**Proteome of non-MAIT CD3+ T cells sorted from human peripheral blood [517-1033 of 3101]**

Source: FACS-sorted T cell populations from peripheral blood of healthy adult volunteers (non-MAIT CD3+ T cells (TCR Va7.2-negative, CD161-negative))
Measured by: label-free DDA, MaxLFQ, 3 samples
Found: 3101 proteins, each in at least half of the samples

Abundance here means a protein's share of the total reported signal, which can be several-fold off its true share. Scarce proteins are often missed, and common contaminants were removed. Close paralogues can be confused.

| Rank | Gene | Amount (%) | Seen in |
| --- | --- | --- | --- |
| 517 | RPL31 | 0.03 | 3/3 |
| 518 | EIF4A1 | 0.03 | 3/3 |
| 519 | RECQL | 0.03 | 3/3 |
| 520 | CDV3 | 0.03 | 3/3 |
| 521 | BANF1 | 0.03 | 3/3 |
| 522 | BIN1 | 0.03 | 3/3 |
| 523 | ACIN1 | 0.03 | 3/3 |
| 524 | CRYZ | 0.029 | 3/3 |
| 525 | NUP210 | 0.029 | 3/3 |
| 526 | PRKCB | 0.029 | 3/3 |
| 527 | UBTF | 0.029 | 3/3 |
| 528 | ERAP1 | 0.029 | 3/3 |
| 529 | RAB7A | 0.029 | 3/3 |
| 530 | RPL9 | 0.029 | 3/3 |
| 531 | RAB11B/RAB11A | 0.029 | 3/3 |
| 532 | DDB1 | 0.029 | 3/3 |
| 533 | ATP2A3 | 0.029 | 3/3 |
| 534 | GRAP2 | 0.029 | 3/3 |
| 535 | DEF6 | 0.029 | 3/3 |
| 536 | COX5A | 0.028 | 3/3 |
| 537 | ADD1 | 0.028 | 3/3 |
| 538 | NFKB1 | 0.028 | 3/3 |
| 539 | TARDBP | 0.028 | 3/3 |
| 540 | MTA2 | 0.028 | 3/3 |
| 541 | PSMA4 | 0.028 | 3/3 |
| 542 | RCC2 | 0.028 | 3/3 |
| 543 | CPNE1 | 0.028 | 3/3 |
| 544 | TPT1 | 0.028 | 3/3 |
| 545 | PSMB4 | 0.028 | 3/3 |
| 546 | PSMA3 | 0.028 | 3/3 |
| 547 | DARS1 | 0.028 | 3/3 |
| 548 | RHOG | 0.028 | 3/3 |
| 549 | VARS1 | 0.028 | 3/3 |
| 550 | COPB1 | 0.028 | 3/3 |
| 551 | UGGT1 | 0.028 | 3/3 |
| 552 | RPL26 | 0.028 | 3/3 |
| 553 | PSMD5 | 0.028 | 3/3 |
| 554 | USP14 | 0.028 | 3/3 |
| 555 | GATD3 | 0.028 | 3/3 |
| 556 | AKR1A1 | 0.028 | 3/3 |
| 557 | G6PD | 0.028 | 3/3 |
| 558 | TRA2B | 0.028 | 3/3 |
| 559 | PDHB | 0.028 | 3/3 |
| 560 | FARSB | 0.027 | 3/3 |
| 561 | RPS21 | 0.027 | 3/3 |
| 562 | RPL35 | 0.027 | 3/3 |
| 563 | RPS24 | 0.027 | 3/3 |
| 564 | PCBP2 | 0.027 | 3/3 |
| 565 | ACAP1 | 0.027 | 3/3 |
| 566 | RPL13A/RPL13AP3 | 0.027 | 3/3 |
| 567 | RPS15A | 0.027 | 3/3 |
| 568 | SASH3 | 0.027 | 3/3 |
| 569 | ITGAL | 0.027 | 3/3 |
| 570 | XRN2 | 0.027 | 3/3 |
| 571 | ATM | 0.027 | 3/3 |
| 572 | ERH | 0.027 | 3/3 |
| 573 | ACADVL | 0.027 | 3/3 |
| 574 | PDIA4 | 0.027 | 3/3 |
| 575 | TBCA | 0.027 | 3/3 |
| 576 | AP2B1 | 0.027 | 3/3 |
| 577 | FAM107B | 0.027 | 3/3 |
| 578 | RPL35A | 0.027 | 3/3 |
| 579 | GPD1L | 0.027 | 2/3 |
| 580 | RPS23 | 0.026 | 3/3 |
| 581 | TPP1 | 0.026 | 3/3 |
| 582 | CHD4 | 0.026 | 3/3 |
| 583 | ESD | 0.026 | 3/3 |
| 584 | SSRP1 | 0.026 | 3/3 |
| 585 | RPN2 | 0.026 | 3/3 |
| 586 | IARS2 | 0.026 | 3/3 |
| 587 | PSMD3 | 0.026 | 3/3 |
| 588 | TMOD3 | 0.026 | 3/3 |
| 589 | ATP5PB | 0.026 | 3/3 |
| 590 | SRSF6 | 0.026 | 3/3 |
| 591 | UBE2L3 | 0.026 | 3/3 |
| 592 | THRAP3 | 0.026 | 3/3 |
| 593 | SAFB | 0.026 | 3/3 |
| 594 | RPS15 | 0.026 | 3/3 |
| 595 | RPL36 | 0.026 | 3/3 |
| 596 | ECHS1 | 0.026 | 3/3 |
| 597 | POLR2A | 0.026 | 3/3 |
| 598 | THUMPD1 | 0.026 | 3/3 |
| 599 | THYN1 | 0.025 | 3/3 |
| 600 | TAP1 | 0.025 | 3/3 |
| 601 | YARS1 | 0.025 | 3/3 |
| 602 | PSMB9 | 0.025 | 3/3 |
| 603 | PSMA2 | 0.025 | 3/3 |
| 604 | UBA6 | 0.025 | 3/3 |
| 605 | DNPEP | 0.025 | 3/3 |
| 606 | PSMC3 | 0.025 | 3/3 |
| 607 | PSMC5 | 0.025 | 3/3 |
| 608 | MTPN | 0.025 | 3/3 |
| 609 | PRKAR1A | 0.025 | 3/3 |
| 610 | CD5 | 0.025 | 3/3 |
| 611 | LCP2 | 0.025 | 3/3 |
| 612 | EIF3B | 0.025 | 3/3 |
| 613 | STAT5A | 0.025 | 3/3 |
| 614 | SUPT16H | 0.025 | 3/3 |
| 615 | RPL38 | 0.025 | 3/3 |
| 616 | YBX1 | 0.025 | 3/3 |
| 617 | VDAC3 | 0.025 | 3/3 |
| 618 | WIPF1 | 0.024 | 3/3 |
| 619 | H1-0 | 0.024 | 3/3 |
| 620 | SART3 | 0.024 | 3/3 |
| 621 | PDIA6 | 0.024 | 3/3 |
| 622 | UBE2V2 | 0.024 | 3/3 |
| 623 | CPNE3 | 0.024 | 3/3 |
| 624 | VPS4B | 0.024 | 3/3 |
| 625 | RANBP1 | 0.024 | 3/3 |
| 626 | PAXX | 0.024 | 3/3 |
| 627 | ANP32E | 0.024 | 3/3 |
| 628 | SMARCC2 | 0.024 | 3/3 |
| 629 | SNRPD3 | 0.024 | 3/3 |
| 630 | RPL32 | 0.024 | 3/3 |
| 631 | SNRNP70 | 0.024 | 3/3 |
| 632 | CYCS | 0.024 | 3/3 |
| 633 | PRKCSH | 0.023 | 3/3 |
| 634 | HNRNPH3 | 0.023 | 3/3 |
| 635 | SLC25A11 | 0.023 | 3/3 |
| 636 | CYFIP2 | 0.023 | 3/3 |
| 637 | PSMC6 | 0.023 | 3/3 |
| 638 | ABCE1 | 0.023 | 3/3 |
| 639 | EIF3D | 0.023 | 3/3 |
| 640 | FKBP1A | 0.023 | 3/3 |
| 641 | PPA1 | 0.023 | 3/3 |
| 642 | DYNLL2 | 0.023 | 3/3 |
| 643 | UBA2 | 0.023 | 3/3 |
| 644 | GDI1 | 0.023 | 3/3 |
| 645 | RCSD1 | 0.023 | 3/3 |
| 646 | ATP1A1 | 0.023 | 3/3 |
| 647 | PRPSAP2 | 0.023 | 3/3 |
| 648 | SYNE2 | 0.023 | 3/3 |
| 649 | GLO1 | 0.023 | 3/3 |
| 650 | USP7 | 0.023 | 3/3 |
| 651 | LRRFIP1 | 0.023 | 3/3 |
| 652 | AIFM1 | 0.023 | 3/3 |
| 653 | MYO1F | 0.023 | 3/3 |
| 654 | RPS28 | 0.022 | 3/3 |
| 655 | COX6C | 0.022 | 3/3 |
| 656 | MTHFD1 | 0.022 | 3/3 |
| 657 | OPA1 | 0.022 | 3/3 |
| 658 | EIF2S3/EIF2S3B | 0.022 | 3/3 |
| 659 | TFAM | 0.022 | 3/3 |
| 660 | RPS10/RPS10P5 | 0.022 | 3/3 |
| 661 | ME2 | 0.022 | 3/3 |
| 662 | TCEA1 | 0.022 | 3/3 |
| 663 | ETFB | 0.022 | 3/3 |
| 664 | HNRNPAB | 0.022 | 3/3 |
| 665 | PSMC4 | 0.022 | 3/3 |
| 666 | PML | 0.022 | 3/3 |
| 667 | GBP2 | 0.022 | 3/3 |
| 668 | ELMO1 | 0.022 | 3/3 |
| 669 | DDX6 | 0.022 | 3/3 |
| 670 | MTAP | 0.022 | 3/3 |
| 671 | PSMD13 | 0.022 | 3/3 |
| 672 | RBM39 | 0.022 | 3/3 |
| 673 | ARHGAP4 | 0.022 | 3/3 |
| 674 | EIF3F | 0.022 | 3/3 |
| 675 | DKC1 | 0.022 | 3/3 |
| 676 | PSMB8 | 0.022 | 3/3 |
| 677 | PPA2 | 0.022 | 3/3 |
| 678 | GRHPR | 0.022 | 3/3 |
| 679 | NDUFA4 | 0.022 | 3/3 |
| 680 | ABCF1 | 0.022 | 3/3 |
| 681 | RPS26/RPS26P11 | 0.022 | 3/3 |
| 682 | DEK | 0.022 | 3/3 |
| 683 | PUF60 | 0.022 | 3/3 |
| 684 | SNRPN/SNRPB | 0.022 | 3/3 |
| 685 | APMAP | 0.022 | 3/3 |
| 686 | PSMD1 | 0.022 | 3/3 |
| 687 | NARS1 | 0.022 | 3/3 |
| 688 | EIF3L | 0.022 | 3/3 |
| 689 | ESYT2 | 0.022 | 3/3 |
| 690 | DDX3X | 0.021 | 3/3 |
| 691 | HADH | 0.021 | 3/3 |
| 692 | SRI | 0.021 | 3/3 |
| 693 | PRF1 | 0.021 | 3/3 |
| 694 | SMARCA5 | 0.021 | 3/3 |
| 695 | GART | 0.021 | 3/3 |
| 696 | ADSL | 0.021 | 3/3 |
| 697 | RSL1D1 | 0.021 | 3/3 |
| 698 | TMA7 | 0.021 | 3/3 |
| 699 | IMPDH2 | 0.021 | 3/3 |
| 700 | PURA | 0.021 | 3/3 |
| 701 | IPO5 | 0.021 | 3/3 |
| 702 | HARS1 | 0.021 | 3/3 |
| 703 | ST13/ST13P5/ST13P4 | 0.021 | 3/3 |
| 704 | PSMD11 | 0.021 | 3/3 |
| 705 | GZMH | 0.021 | 3/3 |
| 706 | GZMK | 0.021 | 3/3 |
| 707 | SLC25A24 | 0.021 | 3/3 |
| 708 | ACTL6A | 0.021 | 3/3 |
| 709 | DLAT | 0.021 | 3/3 |
| 710 | CSTF2 | 0.02 | 3/3 |
| 711 | RAB5C | 0.02 | 3/3 |
| 712 | STK26 | 0.02 | 3/3 |
| 713 | FNBP1 | 0.02 | 3/3 |
| 714 | OSTF1 | 0.02 | 3/3 |
| 715 | CACYBP | 0.02 | 3/3 |
| 716 | EIF2S1 | 0.02 | 3/3 |
| 717 | SMCHD1 | 0.02 | 3/3 |
| 718 | NUDT21 | 0.02 | 3/3 |
| 719 | SEC22B | 0.02 | 3/3 |
| 720 | PDS5B | 0.02 | 3/3 |
| 721 | TSTD1 | 0.02 | 3/3 |
| 722 | RPRD1B | 0.02 | 3/3 |
| 723 | PSMB3 | 0.02 | 3/3 |
| 724 | ARCN1 | 0.02 | 3/3 |
| 725 | SYNE1 | 0.02 | 3/3 |
| 726 | RTRAF | 0.02 | 3/3 |
| 727 | ANKRD44 | 0.02 | 3/3 |
| 728 | NACA | 0.02 | 3/3 |
| 729 | SRRT | 0.02 | 3/3 |
| 730 | NUCKS1 | 0.02 | 3/3 |
| 731 | CD8A | 0.02 | 3/3 |
| 732 | B2M | 0.02 | 3/3 |
| 733 | HDAC1 | 0.019 | 3/3 |
| 734 | CCAR1 | 0.019 | 3/3 |
| 735 | ADD3 | 0.019 | 3/3 |
| 736 | CPSF6 | 0.019 | 3/3 |
| 737 | TMEM109 | 0.019 | 3/3 |
| 738 | RO60 | 0.019 | 3/3 |
| 739 | DDX24 | 0.019 | 3/3 |
| 740 | NASP | 0.019 | 3/3 |
| 741 | PACS1 | 0.019 | 3/3 |
| 742 | SUCLG1 | 0.019 | 3/3 |
| 743 | LPXN | 0.019 | 3/3 |
| 744 | ERP29 | 0.019 | 3/3 |
| 745 | PDHA1 | 0.019 | 3/3 |
| 746 | PPP6R1 | 0.019 | 3/3 |
| 747 | TOP2B | 0.019 | 3/3 |
| 748 | AIP | 0.019 | 3/3 |
| 749 | BTF3 | 0.019 | 3/3 |
| 750 | EML4 | 0.019 | 3/3 |
| 751 | DDT/DDTL | 0.019 | 3/3 |
| 752 | ARHGAP1 | 0.019 | 3/3 |
| 753 | EIF3I | 0.019 | 3/3 |
| 754 | TCERG1 | 0.019 | 3/3 |
| 755 | PPP1R18 | 0.019 | 3/3 |
| 756 | RANBP2 | 0.019 | 3/3 |
| 757 | TPP2 | 0.019 | 3/3 |
| 758 | SERPINB6 | 0.019 | 3/3 |
| 759 | ACADM | 0.018 | 3/3 |
| 760 | UBQLN1 | 0.018 | 3/3 |
| 761 | TMED10 | 0.018 | 3/3 |
| 762 | PPP1R7 | 0.018 | 3/3 |
| 763 | SOD2 | 0.018 | 3/3 |
| 764 | NEK9 | 0.018 | 3/3 |
| 765 | ZC3HAV1 | 0.018 | 3/3 |
| 766 | AKR7A2 | 0.018 | 3/3 |
| 767 | CAPZA2 | 0.018 | 3/3 |
| 768 | STAT3 | 0.018 | 3/3 |
| 769 | RNASET2 | 0.018 | 3/3 |
| 770 | FKBP3 | 0.018 | 3/3 |
| 771 | TCOF1 | 0.018 | 3/3 |
| 772 | ETHE1 | 0.018 | 3/3 |
| 773 | KTN1 | 0.018 | 3/3 |
| 774 | IDH3A | 0.018 | 3/3 |
| 775 | PSMC1 | 0.018 | 3/3 |
| 776 | PPP1R12A | 0.018 | 3/3 |
| 777 | DLD | 0.018 | 3/3 |
| 778 | PPP2CA | 0.018 | 3/3 |
| 779 | FAU | 0.018 | 3/3 |
| 780 | COPS4 | 0.018 | 3/3 |
| 781 | CMPK1 | 0.018 | 3/3 |
| 782 | ATP5PF | 0.018 | 3/3 |
| 783 | LRRC47 | 0.018 | 3/3 |
| 784 | RAB14 | 0.017 | 3/3 |
| 785 | ERAP2 | 0.017 | 3/3 |
| 786 | FKBP5 | 0.017 | 3/3 |
| 787 | HINT1 | 0.017 | 3/3 |
| 788 | CTSC | 0.017 | 3/3 |
| 789 | LONP1 | 0.017 | 3/3 |
| 790 | FH | 0.017 | 3/3 |
| 791 | NMT1 | 0.017 | 3/3 |
| 792 | TOP1 | 0.017 | 3/3 |
| 793 | CDC5L | 0.017 | 3/3 |
| 794 | PDS5A | 0.017 | 3/3 |
| 795 | PTGES3 | 0.017 | 3/3 |
| 796 | APEH | 0.017 | 3/3 |
| 797 | SNRPA1 | 0.017 | 3/3 |
| 798 | EIF3E | 0.017 | 3/3 |
| 799 | RPA2 | 0.017 | 3/3 |
| 800 | COX6B1 | 0.017 | 3/3 |
| 801 | OXCT1 | 0.017 | 3/3 |
| 802 | TSN | 0.017 | 3/3 |
| 803 | DOK2 | 0.017 | 3/3 |
| 804 | POLR2B | 0.017 | 3/3 |
| 805 | DCTN2 | 0.017 | 3/3 |
| 806 | EPHX2 | 0.017 | 3/3 |
| 807 | HMOX2 | 0.017 | 3/3 |
| 808 | NSUN2 | 0.017 | 3/3 |
| 809 | FLII | 0.017 | 3/3 |
| 810 | SELENOH | 0.017 | 3/3 |
| 811 | TMEM43 | 0.017 | 3/3 |
| 812 | APBB1IP | 0.017 | 3/3 |
| 813 | TAPBP | 0.017 | 3/3 |
| 814 | NDUFV1 | 0.017 | 3/3 |
| 815 | GLS | 0.017 | 3/3 |
| 816 | EPB41 | 0.017 | 3/3 |
| 817 | SNRPE | 0.017 | 3/3 |
| 818 | PGD | 0.017 | 3/3 |
| 819 | RPA3 | 0.017 | 3/3 |
| 820 | VPS35 | 0.017 | 3/3 |
| 821 | LUC7L2 | 0.016 | 3/3 |
| 822 | CD47 | 0.016 | 3/3 |
| 823 | PDCD5 | 0.016 | 3/3 |
| 824 | DCXR | 0.016 | 3/3 |
| 825 | ACTR1A | 0.016 | 3/3 |
| 826 | H2AX/H2AC1 | 0.016 | 3/3 |
| 827 | PSMB10 | 0.016 | 3/3 |
| 828 | LIMD2 | 0.016 | 3/3 |
| 829 | YWHAG | 0.016 | 3/3 |
| 830 | TARS1 | 0.016 | 3/3 |
| 831 | AARS1 | 0.016 | 3/3 |
| 832 | PDAP1 | 0.016 | 3/3 |
| 833 | CAD | 0.016 | 3/3 |
| 834 | DOCK11 | 0.016 | 3/3 |
| 835 | IARS1 | 0.016 | 3/3 |
| 836 | LARS1 | 0.016 | 3/3 |
| 837 | C1QBP | 0.016 | 3/3 |
| 838 | SNRPG/SNRPGP15 | 0.016 | 3/3 |
| 839 | EEF1B2 | 0.016 | 3/3 |
| 840 | ENO2 | 0.016 | 3/3 |
| 841 | UQCRFS1/UQCRFS1P1 | 0.016 | 3/3 |
| 842 | CTBP1 | 0.016 | 3/3 |
| 843 | PLPBP | 0.016 | 3/3 |
| 844 | BUB3 | 0.016 | 3/3 |
| 845 | RARS1 | 0.016 | 3/3 |
| 846 | ACAT2 | 0.016 | 3/3 |
| 847 | AAK1 | 0.016 | 3/3 |
| 848 | NDUFS3 | 0.016 | 3/3 |
| 849 | DAZAP1 | 0.016 | 3/3 |
| 850 | MYO18A | 0.016 | 3/3 |
| 851 | CAPG | 0.016 | 3/3 |
| 852 | PTPRCAP | 0.016 | 3/3 |
| 853 | IST1 | 0.016 | 3/3 |
| 854 | DDOST | 0.015 | 3/3 |
| 855 | NAPA | 0.015 | 3/3 |
| 856 | CRKL | 0.015 | 3/3 |
| 857 | PDCD6 | 0.015 | 3/3 |
| 858 | EIF4G1 | 0.015 | 3/3 |
| 859 | EIF4B | 0.015 | 3/3 |
| 860 | CD2AP | 0.015 | 3/3 |
| 861 | GARS1 | 0.015 | 3/3 |
| 862 | CASP1 | 0.015 | 3/3 |
| 863 | SLC25A12 | 0.015 | 3/3 |
| 864 | PSPC1 | 0.015 | 3/3 |
| 865 | CELF2 | 0.015 | 3/3 |
| 866 | PRPF6 | 0.015 | 3/3 |
| 867 | CHTOP | 0.015 | 3/3 |
| 868 | ATP6V1A | 0.015 | 3/3 |
| 869 | COPB2 | 0.015 | 3/3 |
| 870 | CYB5R3 | 0.015 | 3/3 |
| 871 | DPYSL2 | 0.015 | 3/3 |
| 872 | MAGOH | 0.015 | 3/3 |
| 873 | WARS1 | 0.015 | 3/3 |
| 874 | MARS1 | 0.015 | 3/3 |
| 875 | DCPS | 0.015 | 3/3 |
| 876 | DDX39A | 0.015 | 3/3 |
| 877 | THEMIS | 0.015 | 3/3 |
| 878 | FKBP4 | 0.015 | 3/3 |
| 879 | TNFAIP8 | 0.015 | 3/3 |
| 880 | PLIN3 | 0.015 | 3/3 |
| 881 | PSMB2 | 0.015 | 3/3 |
| 882 | LSM3 | 0.015 | 3/3 |
| 883 | HPRT1 | 0.015 | 3/3 |
| 884 | LYPLA2 | 0.015 | 3/3 |
| 885 | PAFAH1B1 | 0.015 | 3/3 |
| 886 | ICAM3 | 0.015 | 3/3 |
| 887 | GSS | 0.015 | 3/3 |
| 888 | RAD50 | 0.015 | 3/3 |
| 889 | PIK3R1 | 0.015 | 3/3 |
| 890 | PDXK | 0.015 | 3/3 |
| 891 | FAM120A | 0.015 | 3/3 |
| 892 | HYOU1 | 0.015 | 3/3 |
| 893 | VPS13C | 0.014 | 3/3 |
| 894 | TXN | 0.014 | 3/3 |
| 895 | EIF3G | 0.014 | 3/3 |
| 896 | COPZ1 | 0.014 | 3/3 |
| 897 | COX7A2 | 0.014 | 3/3 |
| 898 | VAV1 | 0.014 | 3/3 |
| 899 | IMPA1 | 0.014 | 3/3 |
| 900 | NAT10 | 0.014 | 3/3 |
| 901 | AP2A2 | 0.014 | 3/3 |
| 902 | GLRX | 0.014 | 3/3 |
| 903 | RAB6A | 0.014 | 3/3 |
| 904 | SGSH | 0.014 | 3/3 |
| 905 | ECHDC1 | 0.014 | 3/3 |
| 906 | UPF1 | 0.014 | 3/3 |
| 907 | HSPH1 | 0.014 | 3/3 |
| 908 | TBC1D10C | 0.014 | 3/3 |
| 909 | NUP50 | 0.014 | 3/3 |
| 910 | TBCB | 0.014 | 3/3 |
| 911 | TXNL1 | 0.014 | 3/3 |
| 912 | SEC31A | 0.014 | 3/3 |
| 913 | PRKAR2A | 0.014 | 3/3 |
| 914 | RIPOR2 | 0.014 | 3/3 |
| 915 | DPP3 | 0.014 | 3/3 |
| 916 | AIMP1 | 0.014 | 3/3 |
| 917 | DPP7 | 0.014 | 3/3 |
| 918 | PSMD12 | 0.014 | 3/3 |
| 919 | OTUB1 | 0.014 | 3/3 |
| 920 | ANXA4 | 0.014 | 3/3 |
| 921 | TSNAX | 0.013 | 3/3 |
| 922 | PXN | 0.013 | 3/3 |
| 923 | SAE1 | 0.013 | 3/3 |
| 924 | SRP68 | 0.013 | 3/3 |
| 925 | GRK2 | 0.013 | 3/3 |
| 926 | TSPO | 0.013 | 3/3 |
| 927 | SRRM2 | 0.013 | 3/3 |
| 928 | MPI | 0.013 | 3/3 |
| 929 | GNB2 | 0.013 | 3/3 |
| 930 | DOCK10 | 0.013 | 3/3 |
| 931 | HEXB | 0.013 | 3/3 |
| 932 | RANGAP1 | 0.013 | 3/3 |
| 933 | PEPD | 0.013 | 3/3 |
| 934 | PFKP | 0.013 | 3/3 |
| 935 | HUWE1 | 0.013 | 3/3 |
| 936 | STIM1 | 0.013 | 3/3 |
| 937 | GLYR1 | 0.013 | 3/3 |
| 938 | SMARCA2 | 0.013 | 3/3 |
| 939 | TAP2 | 0.013 | 3/3 |
| 940 | RAB8B | 0.013 | 3/3 |
| 941 | NDUFA9 | 0.013 | 3/3 |
| 942 | DDX21 | 0.013 | 3/3 |
| 943 | MAP2K1 | 0.013 | 3/3 |
| 944 | USO1 | 0.013 | 3/3 |
| 945 | DNAJB1 | 0.013 | 3/3 |
| 946 | BOLA2 | 0.013 | 3/3 |
| 947 | GPX1 | 0.013 | 3/3 |
| 948 | EIF6 | 0.013 | 3/3 |
| 949 | EIF3H | 0.013 | 3/3 |
| 950 | RBM8A | 0.013 | 3/3 |
| 951 | ARPC5L | 0.013 | 3/3 |
| 952 | OLA1 | 0.013 | 3/3 |
| 953 | AHSA1 | 0.013 | 3/3 |
| 954 | LSM4 | 0.013 | 3/3 |
| 955 | SNX6 | 0.013 | 3/3 |
| 956 | PSMD6 | 0.013 | 3/3 |
| 957 | SEC24C | 0.013 | 3/3 |
| 958 | SLC25A5 | 0.013 | 3/3 |
| 959 | GOT1 | 0.013 | 3/3 |
| 960 | UBLCP1 | 0.013 | 3/3 |
| 961 | ERO1A | 0.012 | 3/3 |
| 962 | RASGRP2 | 0.012 | 3/3 |
| 963 | NDRG1 | 0.012 | 3/3 |
| 964 | ENSA | 0.012 | 3/3 |
| 965 | NSFL1C | 0.012 | 3/3 |
| 966 | ZNF22 | 0.012 | 3/3 |
| 967 | TAF15 | 0.012 | 3/3 |
| 968 | STRN | 0.012 | 3/3 |
| 969 | ACADS | 0.012 | 3/3 |
| 970 | SF3A3 | 0.012 | 3/3 |
| 971 | GTF2I | 0.012 | 3/3 |
| 972 | G3BP1 | 0.012 | 3/3 |
| 973 | NUP214 | 0.012 | 3/3 |
| 974 | TPD52L2 | 0.012 | 3/3 |
| 975 | IFITM1/IFITM2/IFITM3 | 0.012 | 3/3 |
| 976 | FARSA | 0.012 | 3/3 |
| 977 | PREP | 0.012 | 3/3 |
| 978 | DNAJC9 | 0.012 | 3/3 |
| 979 | SUCLA2 | 0.012 | 3/3 |
| 980 | ARHGEF18 | 0.012 | 3/3 |
| 981 | LSM2 | 0.012 | 3/3 |
| 982 | SUPT5H | 0.012 | 3/3 |
| 983 | CAT | 0.012 | 3/3 |
| 984 | PTPA | 0.012 | 3/3 |
| 985 | CREB1 | 0.012 | 3/3 |
| 986 | ALOX5AP | 0.012 | 3/3 |
| 987 | PAICS | 0.012 | 3/3 |
| 988 | TRNT1 | 0.012 | 3/3 |
| 989 | BTF3L4 | 0.012 | 3/3 |
| 990 | UQCRB | 0.012 | 3/3 |
| 991 | BCL11B | 0.012 | 3/3 |
| 992 | LAP3 | 0.012 | 3/3 |
| 993 | TMX1 | 0.012 | 3/3 |
| 994 | UBR4 | 0.012 | 3/3 |
| 995 | NUP93 | 0.012 | 3/3 |
| 996 | EDC4 | 0.012 | 3/3 |
| 997 | SF3A2 | 0.012 | 3/3 |
| 998 | S100A10 | 0.012 | 3/3 |
| 999 | ABLIM1 | 0.012 | 3/3 |
| 1000 | AGL | 0.012 | 3/3 |
| 1001 | SNX2 | 0.012 | 3/3 |
| 1002 | TNPO1 | 0.012 | 3/3 |
| 1003 | RAB8A | 0.012 | 3/3 |
| 1004 | SEC13 | 0.012 | 3/3 |
| 1005 | GALM | 0.012 | 3/3 |
| 1006 | PPM1G | 0.012 | 3/3 |
| 1007 | ARHGEF6 | 0.012 | 3/3 |
| 1008 | U2SURP | 0.012 | 3/3 |
| 1009 | RBM25 | 0.012 | 3/3 |
| 1010 | GCDH | 0.012 | 3/3 |
| 1011 | FAM98B | 0.012 | 3/3 |
| 1012 | SDHB | 0.012 | 3/3 |
| 1013 | ASAH1 | 0.012 | 3/3 |
| 1014 | HPCAL1/HPCA | 0.012 | 3/3 |
| 1015 | WASF2 | 0.012 | 3/3 |
| 1016 | ROCK1 | 0.012 | 3/3 |
| 1017 | KIF2A | 0.012 | 3/3 |
| 1018 | NDUFA2 | 0.012 | 3/3 |
| 1019 | FGD3 | 0.012 | 3/3 |
| 1020 | ZNF512 | 0.011 | 3/3 |
| 1021 | STK38 | 0.011 | 3/3 |
| 1022 | SAR1A | 0.011 | 3/3 |
| 1023 | TTLL12 | 0.011 | 3/3 |
| 1024 | PYCARD | 0.011 | 3/3 |
| 1025 | C19orf53 | 0.011 | 3/3 |
| 1026 | UNC13D | 0.011 | 3/3 |
| 1027 | LSM6 | 0.011 | 3/3 |
| 1028 | HNRNPH2 | 0.011 | 3/3 |
| 1029 | TXNRD1 | 0.011 | 3/3 |
| 1030 | SPN | 0.011 | 3/3 |
| 1031 | CD2 | 0.011 | 3/3 |
| 1032 | NDUFB9 | 0.011 | 3/3 |
| 1033 | ALDH16A1 | 0.011 | 3/3 |